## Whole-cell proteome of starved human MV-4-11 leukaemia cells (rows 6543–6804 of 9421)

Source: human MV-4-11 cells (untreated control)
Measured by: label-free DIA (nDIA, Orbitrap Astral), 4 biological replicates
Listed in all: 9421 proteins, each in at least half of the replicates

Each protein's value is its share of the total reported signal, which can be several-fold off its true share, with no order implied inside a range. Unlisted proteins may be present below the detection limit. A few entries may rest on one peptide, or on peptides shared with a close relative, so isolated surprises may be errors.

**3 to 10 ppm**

| Symbol | Accession | Description |
| --- | --- | --- |
| ACAP1 | Q15027 | Arf-GAP with coiled-coil, ANK repeat and PH domain-containing protein 1 |
| ACOT11 | Q8WXI4 | Acyl-coenzyme A thioesterase 11 |
| AGFG2 | O95081 | Arf-GAP domain and FG repeat-containing protein 2 |
| AHDC1 | Q5TGY3 | Transcription factor Gibbin |
| AHNAK2 | Q8IVF2 | Protein AHNAK2 |
| AHRR | A9YTQ3 | Aryl hydrocarbon receptor repressor |
| AKAP10 | O43572 | A-kinase anchor protein 10, mitochondrial |
| AKR1C3 | P42330 | Aldo-keto reductase family 1 member C3 |
| ALAS1 | P13196 | 5-aminolevulinate synthase, non-specific, mitochondrial |
| ANKLE1 | Q8NAG6 | Ankyrin repeat and LEM domain-containing protein 1 |
| ANKRD13D | Q6ZTN6 | Ankyrin repeat domain-containing protein 13D |
| AP5B1 | Q2VPB7 | AP-5 complex subunit beta-1 |
| ARFRP1 | Q13795 | ADP-ribosylation factor-related protein 1 |
| ARHGEF12 | Q9NZN5 | Rho guanine nucleotide exchange factor 12 |
| ARL14EP | Q8N8R7 | ARL14 effector protein |
| ARLN | Q8WVX3 | Sarcoplasmic/endoplasmic reticulum calcium ATPase regulator ARLN |
| ARMC5 | Q96C12 | Armadillo repeat-containing protein 5 |
| ARMC9 | Q7Z3E5 | LisH domain-containing protein ARMC9 |
| ARNT | P27540 | Aryl hydrocarbon receptor nuclear translocator |
| ASB6 | Q9NWX5 | Ankyrin repeat and SOCS box protein 6 |
| ATAD5 | Q96QE3 | ATPase family AAA domain-containing protein 5 |
| ATG4C | Q96DT6 | Cysteine protease ATG4C |
| BAP1 | Q92560 | Ubiquitin carboxyl-terminal hydrolase BAP1 |
| BCL11A | Q9H165 | BCL11 transcription factor A |
| BIN1 | O00499 | Myc box-dependent-interacting protein 1 |
| BLOC1S6 | Q9UL45 | Biogenesis of lysosome-related organelles complex 1 subunit 6 |
| BNIP3L | O60238 | BCL2/adenovirus E1B 19 kDa protein-interacting protein 3-like |
| BOLA3 | Q53S33 | BolA-like protein 3 |
| BSCL2 | Q96G97 | Seipin |
| BUB1 | O43683 | Mitotic checkpoint serine/threonine-protein kinase BUB1 |
| C1GALT1C1 | Q96EU7 | C1GALT1-specific chaperone 1 |
| C1orf162 | Q8NEQ5 | Transmembrane protein C1orf162 |
| C9orf40 | Q8IXQ3 | Uncharacterized protein C9orf40 |
| CALCOCO1 | Q9P1Z2 | Calcium-binding and coiled-coil domain-containing protein 1 |
| CCDC92 | Q53HC0 | Coiled-coil domain-containing protein 92 |
| CCNC | P24863 | Cyclin-C |
| CCND3 | P30281 | G1/S-specific cyclin-D3 |
| CD70 | P32970 | CD70 antigen |
| CDC37L1 | Q7L3B6 | Hsp90 co-chaperone Cdc37-like 1 |
| CDC7 | O00311 | Cell division cycle 7-related protein kinase |
| CDIN1 | Q9Y2V0 | CDAN1-interacting nuclease 1 |
| CDPF1 | Q6NVV7 | Cysteine-rich DPF motif domain-containing protein 1 |
| CDT1 | Q9H211 | DNA replication factor Cdt1 |
| CENPQ | Q7L2Z9 | Centromere protein Q |
| CEP20 | Q96NB1 | Centrosomal protein 20 |
| CERS5 | Q8N5B7 | Ceramide synthase 5 |
| CHD9 | Q3L8U1 | Chromodomain-helicase-DNA-binding protein 9 |
| CISD3 | P0C7P0 | CDGSH iron-sulfur domain-containing protein 3, mitochondrial |
| CKS1B | P61024 | Cyclin-dependent kinases regulatory subunit 1 |
| CKS2 | P33552 | Cyclin-dependent kinases regulatory subunit 2 |
| CLMN | Q96JQ2 | Calmin |
| COQ10A | Q96MF6 | Coenzyme Q-binding protein COQ10 homolog A, mitochondrial |
| CPM | P14384 | Carboxypeptidase M |
| CPNE8 | Q86YQ8 | Copine-8 |
| CRADD | P78560 | Death domain-containing protein CRADD |
| CSNK1G1 | Q9HCP0 | Casein kinase I isoform gamma-1 |
| CSNK1G2 | P78368 | Casein kinase I isoform gamma-2 |
| CTBS | Q01459 | Di-N-acetylchitobiase |
| CTNNBIP1 | Q9NSA3 | Beta-catenin-interacting protein 1 |
| DAAM1 | Q9Y4D1 | Disheveled-associated activator of morphogenesis 1 |
| DCAF5 | Q96JK2 | DDB1- and CUL4-associated factor 5 |
| DDHD1 | Q8NEL9 | Phospholipase DDHD1 |
| DENND11 | A4D1U4 | DENN domain-containing protein 11 |
| DHRS11 | Q6UWP2 | Dehydrogenase/reductase SDR family member 11 |
| DIRAS1 | O95057 | GTP-binding protein Di-Ras1 |
| DMGDH | Q9UI17 | Dimethylglycine dehydrogenase, mitochondrial |
| DNAJC5 | Q9H3Z4 | DnaJ homolog subfamily C member 5 |
| DUSP22 | Q9NRW4 | Dual specificity protein phosphatase 22 |
| DYRK2 | Q92630 | Dual specificity tyrosine-phosphorylation-regulated kinase 2 |
| ECI2 | O75521 | Enoyl-CoA delta isomerase 2 |
| ECT2 | Q9H8V3 | Protein ECT2 |
| ELOF1 | P60002 | Transcription elongation factor 1 homolog |
| EOGT | Q5NDL2 | EGF domain-specific O-linked N-acetylglucosamine transferase |
| EPC1 | Q9H2F5 | Enhancer of polycomb homolog 1 |
| EPC2 | Q52LR7 | Enhancer of polycomb homolog 2 |
| ERC2 | O15083 | ERC protein 2 |
| ERG | P11308 | Transcriptional regulator ERG |
| FAM241A | Q8N8J7 | Uncharacterized protein FAM241A |
| FAR2 | Q96K12 | Fatty acyl-CoA reductase 2 |
| FBXL8 | Q96CD0 | F-box/LRR-repeat protein 8 |
| FBXO11 | Q86XK2 | F-box only protein 11 |
| FBXO28 | Q9NVF7 | F-box only protein 28 |
| FBXO42 | Q6P3S6 | F-box only protein 42 |
| FBXO5 | Q9UKT4 | F-box only protein 5 |
| FBXW11 | Q9UKB1 | F-box/WD repeat-containing protein 11 |
| FCHO1 | O14526 | F-BAR domain only protein 1 |
| FCHSD1 | Q86WN1 | F-BAR and double SH3 domains protein 1 |
| FEM1B | Q9UK73 | Protein fem-1 homolog B |
| FHIP2B | Q86V87 | FHF complex subunit HOOK-interacting protein 2B |
| FKBP7 | Q9Y680 | Peptidyl-prolyl cis-trans isomerase FKBP7 |
| GLCE | O94923 | D-glucuronyl C5-epimerase |
| GLRX2 | Q9NS18 | Glutaredoxin-2, mitochondrial |
| GPBP1L1 | Q9HC44 | Vasculin-like protein 1 |
| GPRIN1 | Q7Z2K8 | G protein-regulated inducer of neurite outgrowth 1 |
| GRIP1 | Q9Y3R0 | Glutamate receptor-interacting protein 1 |
| GRPEL2 | Q8TAA5 | GrpE protein homolog 2, mitochondrial |
| GSTM2 | P28161 | Glutathione S-transferase Mu 2 |
| GTF2A2 | P52657 | Transcription initiation factor IIA subunit 2 |
| GTF3A | Q92664 | Transcription factor IIIA |
| HEATR5A | Q86XA9 | HEAT repeat-containing protein 5A |
| HELB | Q8NG08 | DNA helicase B |
| HJURP | Q8NCD3 | Holliday junction recognition protein |
| HMGN2 | P05204 | Non-histone chromosomal protein HMG-17 |
| HOMER1 | Q86YM7 | Homer protein homolog 1 |
| IFT56 | A0AVF1 | Intraflagellar transport protein 56 |
| IFT88 | Q13099 | Intraflagellar transport protein 88 homolog |
| ING1 | Q9UK53 | Inhibitor of growth protein 1 |
| IQCB1 | Q15051 | IQ calmodulin-binding motif-containing protein 1 |
| ITFG1 | Q8TB96 | T-cell immunomodulatory protein |
| JMJD7 | P0C870 | Bifunctional peptidase and (3S)-lysyl hydroxylase JMJD7 |
| KAT2B | Q92831 | Histone acetyltransferase KAT2B |
| KDM5B | Q9UGL1 | Lysine-specific demethylase 5B |
| KIF1B | O60333 | Kinesin-like protein KIF1B |
| KIF7 | Q2M1P5 | Kinesin-like protein KIF7 |
| KLHL42 | Q9P2K6 | Kelch-like protein 42 |
| KPTN | Q9Y664 | KICSTOR complex protein kaptin |
| LCMT2 | O60294 | tRNA wybutosine-synthesizing protein 4 |
| LGALS3BP | Q08380 | Galectin-3-binding protein |
| LLGL2 | Q6P1M3 | LLGL scribble cell polarity complex component 2 |
| LY75 | O60449 | Lymphocyte antigen 75 |
| LYRM1 | O43325 | LYR motif-containing protein 1 |
| MAFF | Q9ULX9 | Transcription factor MafF |
| MAPK12 | P53778 | Mitogen-activated protein kinase 12 |
| MASTL | Q96GX5 | Serine/threonine-protein kinase greatwall |
| MCM9 | Q9NXL9 | DNA helicase MCM9 |
| METTL15P1 | P0C7V9 | Putative methyltransferase-like protein 15P1 |
| MFNG | O00587 | Beta-1,3-N-acetylglucosaminyltransferase manic fringe |
| MICAL3 | Q7RTP6 | [F-actin]-monooxygenase MICAL3 |
| MLX | Q9UH92 | Max-like protein X |
| MNDA | P41218 | Myeloid cell nuclear differentiation antigen |
| MRTFB | Q9ULH7 | Myocardin-related transcription factor B |
| MSRB2 | Q9Y3D2 | Methionine-R-sulfoxide reductase B2, mitochondrial |
| MTMR3 | Q13615 | Phosphatidylinositol-3,5-bisphosphate 3-phosphatase MTMR3 |
| MVB12B | Q9H7P6 | Multivesicular body subunit 12B |
| MYO19 | Q96H55 | Unconventional myosin-XIX |
| N4BP2 | Q86UW6 | NEDD4-binding protein 2 |
| NAB2 | Q15742 | NGFI-A-binding protein 2 |
| NABP2 | Q9BQ15 | SOSS complex subunit B1 |
| NBEAL1 | Q6ZS30 | Neurobeachin-like protein 1 |
| NCKAP1L | P55160 | Nck-associated protein 1-like |
| NCKAP5L | Q9HCH0 | Nck-associated protein 5-like |
| NCOA2 | Q15596 | Nuclear receptor coactivator 2 |
| NCOA4 | Q13772 | Nuclear receptor coactivator 4 |
| NDN | Q99608 | Necdin |
| NDST2 | P52849 | Bifunctional heparan sulfate N-deacetylase/N-sulfotransferase 2 |
| NEK1 | Q96PY6 | Serine/threonine-protein kinase Nek1 |
| NFYA | P23511 | Nuclear transcription factor Y subunit alpha |
| NOMO1 | Q15155 | BOS complex subunit NOMO1 |
| NR1H2 | P55055 | Oxysterols receptor LXR-beta |
| NUDT14 | O95848 | Uridine diphosphate glucose pyrophosphatase NUDT14 |
| OBI1 | Q5W0B1 | ORC ubiquitin ligase 1 |
| OBSCN | Q5VST9 | Obscurin |
| OIP5 | O43482 | Protein Mis18-beta |
| PACC1 | Q9H813 | Proton-activated chloride channel |
| PACS1 | Q6VY07 | Phosphofurin acidic cluster sorting protein 1 |
| PAFAH2 | Q99487 | Platelet-activating factor acetylhydrolase 2, cytoplasmic |
| PARP16 | Q8N5Y8 | Protein mono-ADP-ribosyltransferase PARP16 |
| PCMTD2 | Q9NV79 | Protein-L-isoaspartate O-methyltransferase domain-containing protein 2 |
| PFKFB3 | Q16875 | 6-phosphofructo-2-kinase/fructose-2,6-bisphosphatase 3 |
| PHF21A | Q96BD5 | PHD finger protein 21A |
| PIP4P2 | Q8N4L2 | Type 2 phosphatidylinositol 4,5-bisphosphate 4-phosphatase |
| PIPOX | Q9P0Z9 | Peroxisomal sarcosine oxidase |
| PKD1L1 | Q8TDX9 | Polycystin-1-like protein 1 |
| PKIB | Q9C010 | cAMP-dependent protein kinase inhibitor beta |
| PLCL1 | Q15111 | Inactive phospholipase C-like protein 1 |
| PLEKHA1 | Q9HB21 | Pleckstrin homology domain-containing family A member 1 |
| PMM1 | Q92871 | Phosphomannomutase 1 |
| POTEI | P0CG38 | POTE ankyrin domain family member I |
| PRDM10 | Q9NQV6 | PR domain zinc finger protein 10 |
| PRR14L | Q5THK1 | Protein PRR14L |
| PSMC3IP | Q9P2W1 | Homologous-pairing protein 2 homolog |
| PTPN14 | Q15678 | Tyrosine-protein phosphatase non-receptor type 14 |
| PUS3 | Q9BZE2 | tRNA pseudouridine(38/39) synthase |
| PVR | P15151 | Poliovirus receptor |
| PWWP3A | Q2TAK8 | PWWP domain-containing DNA repair factor 3A |
| PXDNL | A1KZ92 | Probable oxidoreductase PXDNL |
| R3HCC1 | Q9Y3T6 | R3H and coiled-coil domain-containing protein 1 |
| RAB11A | P62491 | Ras-related protein Rab-11A |
| RBL1 | P28749 | Retinoblastoma-like protein 1 |
| RCAN1 | P53805 | Calcipressin-1 |
| RELCH | Q9P260 | RAB11-binding protein RELCH |
| RERG | Q96A58 | Ras-related and estrogen-regulated growth inhibitor |
| RGP1 | Q92546 | RAB6A-GEF complex partner protein 2 |
| RHBDF2 | Q6PJF5 | Inactive rhomboid protein 2 |
| RIC1 | Q4ADV7 | Guanine nucleotide exchange factor subunit RIC1 |
| RNF5 | Q99942 | E3 ubiquitin-protein ligase RNF5 |
| RPL26L1 | Q9UNX3 | Ribosomal protein uL24-like |
| RRAGA | Q7L523 | Ras-related GTP-binding protein A |
| RTTN | Q86VV8 | Rotatin |
| SCAP | Q12770 | Sterol regulatory element-binding protein cleavage-activating protein |
| SDC2 | P34741 | Syndecan-2 |
| SDHAF2 | Q9NX18 | Succinate dehydrogenase assembly factor 2, mitochondrial |
| SEMA6B | Q9H3T3 | Semaphorin-6B |
| SERINC1 | Q9NRX5 | Serine incorporator 1 |
| SFT2D3 | Q587I9 | Vesicle transport protein SFT2C |
| SGO2 | Q562F6 | Shugoshin 2 |
| SHFL | Q9NUL5 | Shiftless antiviral inhibitor of ribosomal frameshifting protein |
| SLC25A16 | P16260 | Solute carrier family 25 member 16 |
| SLC25A23 | Q9BV35 | Mitochondrial adenyl nucleotide antiporter SLC25A23 |
| SLC25A36 | Q96CQ1 | Solute carrier family 25 member 36 |
| SLC30A6 | Q6NXT4 | Zinc transporter 6 |
| SLC35B3 | Q9H1N7 | Adenosine 3'-phospho 5'-phosphosulfate transporter 2 |
| SLC35C1 | Q96A29 | GDP-fucose transporter 1 |
| SLC49A4 | Q96SL1 | Solute carrier family 49 member 4 |
| SLC9A6 | Q92581 | Sodium/hydrogen exchanger 6 |
| SLX4 | Q8IY92 | Structure-specific endonuclease subunit SLX4 |
| SMIM8 | Q96KF7 | Small integral membrane protein 8 |
| SMUG1 | Q53HV7 | Single-strand selective monofunctional uracil DNA glycosylase |
| SNX11 | Q9Y5W9 | Sorting nexin-11 |
| SNX33 | Q8WV41 | Sorting nexin-33 |
| SPAG1 | Q07617 | Sperm-associated antigen 1 |
| SSH2 | Q76I76 | Protein phosphatase Slingshot homolog 2 |
| ST14 | Q9Y5Y6 | Suppressor of tumorigenicity 14 protein |
| ST3GAL4 | Q11206 | CMP-N-acetylneuraminate-beta-galactosamide-alpha-2,3-sialyltransferase 4 |
| ST7 | Q9NRC1 | Suppressor of tumorigenicity 7 protein |
| STK32C | Q86UX6 | Serine/threonine-protein kinase 32C |
| STMN3 | Q9NZ72 | Stathmin-3 |
| SULF2 | Q8IWU5 | Extracellular sulfatase Sulf-2 |
| SUMO3 | P55854 | Small ubiquitin-related modifier 3 |
| SUPT20H | Q8NEM7 | Transcription factor SPT20 homolog |
| SUPT7L | O94864 | STAGA complex 65 subunit gamma |
| SYNE2 | Q8WXH0 | Nesprin-2 |
| TADA2B | Q86TJ2 | Transcriptional adapter 2-beta |
| TATDN2 | Q93075 | 3'-5' RNA nuclease TATDN2 |
| TBC1D7 | Q9P0N9 | TBC1 domain family member 7 |
| TGFBR1 | P36897 | TGF-beta receptor type-1 |
| TMEM115 | Q12893 | Transmembrane protein 115 |
| TMEM131L | A2VDJ0 | Transmembrane protein 131-like |
| TMEM161A | Q9NX61 | Transmembrane protein 161A |
| TMEM219 | Q86XT9 | Insulin-like growth factor-binding protein 3 receptor |
| TMEM69 | Q5SWH9 | Transmembrane protein 69 |
| TNFAIP8 | O95379 | Tumor necrosis factor alpha-induced protein 8 |
| TNFRSF10A | O00220 | Tumor necrosis factor receptor superfamily member 10A |
| TNRC6C | Q9HCJ0 | Trinucleotide repeat-containing gene 6C protein |
| TRAPPC13 | A5PLN9 | Trafficking protein particle complex subunit 13 |
| TRIM5 | Q9C035 | Tripartite motif-containing protein 5 |
| TRPC4AP | Q8TEL6 | Short transient receptor potential channel 4-associated protein |
| TRPM4 | Q8TD43 | Transient receptor potential cation channel subfamily M member 4 |
| TSC1 | Q92574 | Hamartin |
| TSR2 | Q969E8 | Pre-rRNA-processing protein TSR2 homolog |
| TSR3 | Q9UJK0 | 18S rRNA aminocarboxypropyltransferase |
| TTC33 | Q6PID6 | Tetratricopeptide repeat protein 33 |
| TTF1 | Q15361 | Transcription termination factor 1 |
| UBE2B | P63146 | Ubiquitin-conjugating enzyme E2 B |
| UBN1 | Q9NPG3 | Ubinuclein-1 |
| UBN2 | Q6ZU65 | Ubinuclein-2 |
| USP20 | Q9Y2K6 | Ubiquitin carboxyl-terminal hydrolase 20 |
| VAMP4 | O75379 | Vesicle-associated membrane protein 4 |
| WASHC2C | Q9Y4E1 | WASH complex subunit 2C |
| WDCP | Q9H6R7 | WD repeat and coiled-coil-containing protein |
| WDFY2 | Q96P53 | WD repeat and FYVE domain-containing protein 2 |
| WDR24 | Q96S15 | GATOR2 complex protein WDR24 |
| WDR62 | O43379 | WD repeat-containing protein 62 |
| XRCC3 | O43542 | DNA repair protein XRCC3 |
| ZBTB11 | O95625 | Zinc finger and BTB domain-containing protein 11 |
| ZBTB2 | Q8N680 | Zinc finger and BTB domain-containing protein 2 |
| ZBTB21 | Q9ULJ3 | Zinc finger and BTB domain-containing protein 21 |
| ZHX1 | Q9UKY1 | Zinc fingers and homeoboxes protein 1 |
| ZNF143 | P52747 | Zinc finger protein 143 |
| ZNF428 | Q96B54 | Zinc finger protein 428 |
| ZNF618 | Q5T7W0 | Zinc finger protein 618 |
| ZNF98 | A6NK75 | Zinc finger protein 98 |